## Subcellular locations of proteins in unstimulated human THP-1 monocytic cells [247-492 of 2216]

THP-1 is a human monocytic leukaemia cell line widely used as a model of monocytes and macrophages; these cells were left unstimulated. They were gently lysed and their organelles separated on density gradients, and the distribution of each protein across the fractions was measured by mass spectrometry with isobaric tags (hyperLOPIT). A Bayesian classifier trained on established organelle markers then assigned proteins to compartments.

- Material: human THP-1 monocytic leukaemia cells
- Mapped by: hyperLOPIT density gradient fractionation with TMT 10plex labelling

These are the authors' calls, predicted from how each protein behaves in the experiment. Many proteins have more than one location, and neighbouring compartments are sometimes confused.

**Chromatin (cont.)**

| gene | protein | note |
| --- | --- | --- |
| SIN3A | Paired amphipathic helix protein Sin3a |  |
| SLAIN2 | SLAIN motif-containing protein 2 | annotated in UniProt as cytoplasm and cytoskeleton |
| SMARCA2 | SWI/SNF-related matrix-associated actin-dependent regulator of chromatin subfamily A member 2 |  |
| SMARCA5 | SWI/SNF-related matrix-associated actin-dependent regulator of chromatin subfamily A member 5 |  |
| SMARCC1 | SWI/SNF complex subunit SMARCC1 |  |
| SMARCD2 | SWI/SNF-related matrix-associated actin-dependent regulator of chromatin subfamily D member 2 |  |
| SMARCE1 | SWI/SNF-related matrix-associated actin-dependent regulator of chromatin subfamily E member 1 |  |
| SMC1A | Structural maintenance of chromosomes protein 1A |  |
| SMC2 | Structural maintenance of chromosomes protein 2 |  |
| SMC3 | Structural maintenance of chromosomes protein 3 |  |
| SMC4 | Structural maintenance of chromosomes protein 4 |  |
| SORBS3 | Vinexin |  |
| SP110 | Sp110 nuclear body protein |  |
| SPECC1 | Cytospin-B |  |
| SUZ12 | Polycomb protein SUZ12 |  |
| TASOR | Protein TASOR |  |
| TFE3 | Transcription factor E3 |  |
| TMA7 | Translation machinery-associated protein 7 |  |
| TMEM209 | Transmembrane protein 209 |  |
| TMPO | Lamina-associated polypeptide 2, isoform alpha |  |
| TOP1 | DNA topoisomerase 1 |  |
| TOP2A | DNA topoisomerase 2-alpha |  |
| TOP2B | DNA topoisomerase 2-beta |  |
| TPX2 | Targeting protein for Xklp2 |  |
| UBTF | Nucleolar transcription factor 1 |  |
| UHRF1 | E3 ubiquitin-protein ligase UHRF1 |  |
| UHRF2 | E3 ubiquitin-protein ligase UHRF2 |  |
| VPS51 | Vacuolar protein sorting-associated protein 51 homolog | annotated in UniProt as Golgi and recycling endosome |
| VRK1 | Serine/threonine-protein kinase VRK1 |  |
| WIPF1 | WAS/WASL-interacting protein family member 1 | annotated in UniProt as cytoplasmic vesicle and cytoplasm |
| YY1 | Transcriptional repressor protein YY1 |  |
| ZEB2 | Zinc finger E-box-binding homeobox 2 |  |
| ZNF512 | Zinc finger protein 512 |  |
| ZNF512B | Zinc finger protein 512B |  |
| ZNF516 | Zinc finger protein 516 |  |

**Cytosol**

| gene | description | note |
| --- | --- | --- |
| AARS1 | Alanine--tRNA ligase, cytoplasmic |  |
| ABRAXAS2 | BRISC complex subunit Abraxas 2 |  |
| ACACA | Acetyl-CoA carboxylase 1 |  |
| ACBD3 | Golgi resident protein GCP60 | annotated in UniProt as Golgi and mitochondrion |
| ACP1 | Low molecular weight phosphotyrosine protein phosphatase |  |
| ACSS2 | Acetyl-coenzyme A synthetase, cytoplasmic |  |
| ACTC1 | Actin, alpha cardiac muscle 1 |  |
| ACTN1 | Alpha-actinin-1 |  |
| ACTN4 | Alpha-actinin-4 |  |
| ACTR1A | Alpha-centractin |  |
| ACTR2 | Actin-related protein 2 |  |
| ADPRS | ADP-ribosylhydrolase ARH3 |  |
| ADSL | Adenylosuccinate lyase |  |
| ADSS2 | Adenylosuccinate synthetase isozyme 2 |  |
| AHCY | Adenosylhomocysteinase |  |
| AHSA1 | Activator of 90 kDa heat shock protein ATPase homolog 1 |  |
| AIMP2 | Aminoacyl tRNA synthase complex-interacting multifunctional protein 2 |  |
| AIP | AH receptor-interacting protein |  |
| AKR1A1 | Aldo-keto reductase family 1 member A1 |  |
| AKR1B1 | Aldo-keto reductase family 1 member B1 |  |
| ALDH16A1 | Aldehyde dehydrogenase family 16 member A1 |  |
| ALDOC | Fructose-bisphosphate aldolase C |  |
| AMPD2 | AMP deaminase 2 |  |
| ANP32A | Acidic leucine-rich nuclear phosphoprotein 32 family member A |  |
| ANXA1 | Annexin A1 |  |
| ANXA11 | Annexin A11 |  |
| ANXA5 | Annexin A5 |  |
| ANXA6 | Annexin A6 |  |
| ANXA7 | Annexin A7 |  |
| AP1G1 | AP-1 complex subunit gamma-1 |  |
| AP3B1 | AP-3 complex subunit beta-1 |  |
| AP3D1 | AP-3 complex subunit delta-1 |  |
| AP3S1 | AP-3 complex subunit sigma-1 |  |
| APBB1IP | Amyloid beta A4 precursor protein-binding family B member 1-interacting protein |  |
| APEH | Acylamino-acid-releasing enzyme |  |
| APRT | Adenine phosphoribosyltransferase |  |
| ARAP1 | Arf-GAP with Rho-GAP domain, ANK repeat and PH domain-containing protein 1 |  |
| ARCN1 | Coatomer subunit delta |  |
| ARF1 | ADP-ribosylation factor 1 | annotated in UniProt as Golgi and synapse |
| ARFGEF1 | Brefeldin A-inhibited guanine nucleotide-exchange protein 1 |  |
| ARHGAP1 | Rho GTPase-activating protein 1 |  |
| ARHGAP25 | Rho GTPase-activating protein 25 |  |
| ARHGDIA | Rho GDP-dissociation inhibitor 1 |  |
| ARHGDIB | Rho GDP-dissociation inhibitor 2 |  |
| ARHGEF10L | Rho guanine nucleotide exchange factor 10-like protein |  |
| ARHGEF6 | Rho guanine nucleotide exchange factor 6 | annotated in UniProt as cell projection and lamellipodium |
| ARL2 | ADP-ribosylation factor-like protein 2 |  |
| ARL3 | ADP-ribosylation factor-like protein 3 |  |
| ARPC4 | Actin-related protein 2/3 complex subunit 4 |  |
| ARPC5 | Actin-related protein 2/3 complex subunit 5 |  |
| ASNS | Asparagine synthetase [glutamine-hydrolyzing] |  |
| ASPSCR1 | Tether containing UBX domain for GLUT4 |  |
| ASS1 | Argininosuccinate synthase |  |
| ATG3 | Ubiquitin-like-conjugating enzyme ATG3 |  |
| ATIC | Bifunctional purine biosynthesis protein ATIC |  |
| ATP6V1C1 | V-type proton ATPase subunit C 1 |  |
| ATP6V1H | V-type proton ATPase subunit H |  |
| ATXN10 | Ataxin-10 |  |
| BABAM1 | BRISC and BRCA1-A complex member 1 |  |
| BAG6 | Large proline-rich protein BAG6 |  |
| BDH2 | Dehydrogenase/reductase SDR family member 6 |  |
| BIN2 | Bridging integrator 2 |  |
| BLVRB | Flavin reductase (NADPH) |  |
| BOLA2 | BolA-like protein 2 |  |
| BPNT1 | 3'(2'),5'-bisphosphate nucleotidase 1 |  |
| BROX | BRO1 domain-containing protein BROX | annotated in UniProt as nucleus |
| BTF3L4 | Transcription factor BTF3 homolog 4 |  |
| BTK | Tyrosine-protein kinase BTK |  |
| BZW1 | eIF5-mimic protein 2 |  |
| CA2 | Carbonic anhydrase 2 |  |
| CAB39 | Calcium-binding protein 39 |  |
| CACYBP | Calcyclin-binding protein |  |
| CAD | Multifunctional protein CAD |  |
| CAND1 | Cullin-associated NEDD8-dissociated protein 1 |  |
| CAPG | Macrophage-capping protein |  |
| CAPN1 | Calpain-1 catalytic subunit |  |
| CAPN2 | Calpain-2 catalytic subunit |  |
| CAPNS1 | Calpain small subunit 1 |  |
| CAPZA1 | F-actin-capping protein subunit alpha-1 |  |
| CAPZA2 | F-actin-capping protein subunit alpha-2 |  |
| CAPZB | F-actin-capping protein subunit beta |  |
| CARD9 | Caspase recruitment domain-containing protein 9 |  |
| CASP1 | Caspase-1 |  |
| CASP3 | Caspase-3 |  |
| CBL | E3 ubiquitin-protein ligase CBL |  |
| CBR1 | Carbonyl reductase [NADPH] 1 |  |
| CBS | Cystathionine beta-synthase |  |
| CCAR1 | Cell division cycle and apoptosis regulator protein 1 |  |
| CCT2 | T-complex protein 1 subunit beta |  |
| CCT4 | T-complex protein 1 subunit delta |  |
| CCT5 | T-complex protein 1 subunit epsilon |  |
| CCT6A | T-complex protein 1 subunit zeta |  |
| CCT8 | T-complex protein 1 subunit theta |  |
| CDC37 | Hsp90 co-chaperone Cdc37 |  |
| CDC42 | Cell division control protein 42 homolog |  |
| CDK6 | Cyclin-dependent kinase 6 |  |
| CDV3 | Protein CDV3 homolog |  |
| CFL1 | Cofilin-1 |  |
| CHKB | Choline/ethanolamine kinase |  |
| CHMP4A | Charged multivesicular body protein 4a |  |
| CHMP4B | Charged multivesicular body protein 4b |  |
| CHORDC1 | Cysteine and histidine-rich domain-containing protein 1 |  |
| CIAO1 | Probable cytosolic iron-sulfur protein assembly protein CIAO1 |  |
| CIAPIN1 | Anamorsin |  |
| CLIC1 | Chloride intracellular channel protein 1 |  |
| CLIC4 | Chloride intracellular channel protein 4 |  |
| CMPK1 | UMP-CMP kinase |  |
| CNDP2 | Cytosolic non-specific dipeptidase |  |
| CNN2 | Calponin-2 |  |
| COPA | Coatomer subunit alpha |  |
| COPB1 | Coatomer subunit beta |  |
| COPB2 | Coatomer subunit beta' |  |
| COPE | Coatomer subunit epsilon |  |
| COPG1 | Coatomer subunit gamma-1 |  |
| COPS3 | COP9 signalosome complex subunit 3 |  |
| COPZ1 | Coatomer subunit zeta-1 |  |
| CORO1A | Coronin-1A |  |
| CORO1B | Coronin-1B |  |
| CORO1C | Coronin-1C |  |
| COTL1 | Coactosin-like protein |  |
| CPNE1 | Copine-1 |  |
| CPNE2 | Copine-2 |  |
| CPNE3 | Copine-3 |  |
| CRABP1 | Cellular retinoic acid-binding protein 1 |  |
| CRKL | Crk-like protein |  |
| CSDE1 | Cold shock domain-containing protein E1 |  |
| CSE1L | Exportin-2 |  |
| CSNK2A1 | Casein kinase II subunit alpha | annotated in UniProt as nucleus |
| CSNK2B | Casein kinase II subunit beta | annotated in UniProt as nucleus |
| CSTB | Cystatin-B |  |
| CTPS1 | CTP synthase 1 |  |
| CTPS2 | CTP synthase 2 |  |
| CUL2 | Cullin-2 | annotated in UniProt as nucleus |
| CYRIB | CYFIP-related Rac1 interactor B | annotated in UniProt as membrane and mitochondrion |
| DARS1 | Aspartate--tRNA ligase, cytoplasmic |  |
| DCK | Deoxycytidine kinase | annotated in UniProt as nucleus |
| DCTN1 | Dynactin subunit 1 |  |
| DCTN2 | Dynactin subunit 2 |  |
| DDB1 | DNA damage-binding protein 1 |  |
| DIAPH1 | Protein diaphanous homolog 1 |  |
| DNAJA2 | DnaJ homolog subfamily A member 2 | annotated in UniProt as membrane |
| DNAJC7 | DnaJ homolog subfamily C member 7 |  |
| DOK3 | Docking protein 3 |  |
| DPP3 | Dipeptidyl peptidase 3 |  |
| DPP9 | Dipeptidyl peptidase 9 |  |
| DPYD | Dihydropyrimidine dehydrogenase [NADP(+)] |  |
| DPYSL2 | Dihydropyrimidinase-related protein 2 |  |
| DSTN | Destrin |  |
| DUSP3 | Dual specificity protein phosphatase 3 |  |
| DYNLL1 | Dynein light chain 1, cytoplasmic |  |
| EEA1 | Early endosome antigen 1 |  |
| EFHD2 | EF-hand domain-containing protein D2 | annotated in UniProt as membrane raft |
| EIF2B5 | Translation initiation factor eIF2B subunit epsilon |  |
| EIF3A | Eukaryotic translation initiation factor 3 subunit A |  |
| EIF3B | Eukaryotic translation initiation factor 3 subunit B |  |
| EIF3C | Eukaryotic translation initiation factor 3 subunit C |  |
| EIF3E | Eukaryotic translation initiation factor 3 subunit E |  |
| EIF3F | Eukaryotic translation initiation factor 3 subunit F |  |
| EIF3G | Eukaryotic translation initiation factor 3 subunit G |  |
| EIF3I | Eukaryotic translation initiation factor 3 subunit I |  |
| EIF3J | Eukaryotic translation initiation factor 3 subunit J |  |
| EIF3K | Eukaryotic translation initiation factor 3 subunit K |  |
| EIF3L | Eukaryotic translation initiation factor 3 subunit L |  |
| EIF3M | Eukaryotic translation initiation factor 3 subunit M |  |
| EIF4A1 | Eukaryotic initiation factor 4A-I |  |
| EIF4A2 | Eukaryotic initiation factor 4A-II |  |
| EIF4B | Eukaryotic translation initiation factor 4B |  |
| EIF4E2 | Eukaryotic translation initiation factor 4E type 2 |  |
| EIF5 | Eukaryotic translation initiation factor 5 |  |
| EIF5B | Eukaryotic translation initiation factor 5B |  |
| ELOC | Elongin-C | annotated in UniProt as nucleus |
| ELP1 | Elongator complex protein 1 |  |
| ENO1 | Alpha-enolase |  |
| ENSA | Alpha-endosulfine |  |
| EPRS1 | Bifunctional glutamate/proline--tRNA ligase |  |
| ESD | S-formylglutathione hydrolase |  |
| FABP5 | Fatty acid-binding protein 5 |  |
| FAF1 | FAS-associated factor 1 | annotated in UniProt as nucleus |
| FAH | Fumarylacetoacetase |  |
| FAM114A2 | Protein FAM114A2 |  |
| FASN | Fatty acid synthase |  |
| FDPS | Farnesyl pyrophosphate synthase |  |
| FERMT3 | Fermitin family homolog 3 | annotated in UniProt as cell projection and podosome |
| FKBP4 | Peptidyl-prolyl cis-trans isomerase FKBP4 |  |
| FKBP5 | Peptidyl-prolyl cis-trans isomerase FKBP5 |  |
| FLNB | Filamin-B |  |
| FN3KRP | Ketosamine-3-kinase |  |
| FSCN1 | Fascin |  |
| G6PD | Glucose-6-phosphate 1-dehydrogenase |  |
| GALK1 | Galactokinase |  |
| GALT | Galactose-1-phosphate uridylyltransferase |  |
| GAPVD1 | GTPase-activating protein and VPS9 domain-containing protein 1 | annotated in UniProt as membrane and endosome |
| GARS1 | Glycine--tRNA ligase |  |
| GART | Trifunctional purine biosynthetic protein adenosine-3 |  |
| GBE1 | 1,4-alpha-glucan-branching enzyme |  |
| GBF1 | Golgi-specific brefeldin A-resistance guanine nucleotide exchange factor 1 |  |
| GCLM | Glutamate--cysteine ligase regulatory subunit |  |
| GDI2 | Rab GDP dissociation inhibitor beta |  |
| GFPT1 | Glutamine--fructose-6-phosphate aminotransferase [isomerizing] 1 |  |
| GFUS | GDP-L-fucose synthase |  |
| GGA2 | ADP-ribosylation factor-binding protein GGA2 | annotated in UniProt as Golgi and endosome membrane |
| GGACT | Gamma-glutamylaminecyclotransferase |  |
| GLO1 | Lactoylglutathione lyase |  |
| GLOD4 | Glyoxalase domain-containing protein 4 | annotated in UniProt as mitochondrion |
| GMFG | Glia maturation factor gamma |  |
| GMPS | GMP synthase [glutamine-hydrolyzing] |  |
| GOLGA3 | Golgin subfamily A member 3 |  |
| GORASP2 | Golgi reassembly-stacking protein 2 | annotated in UniProt as Golgi and endoplasmic reticulum |
| GPI | Glucose-6-phosphate isomerase |  |
| GPS1 | COP9 signalosome complex subunit 1 |  |
| GPX1 | Glutathione peroxidase 1 |  |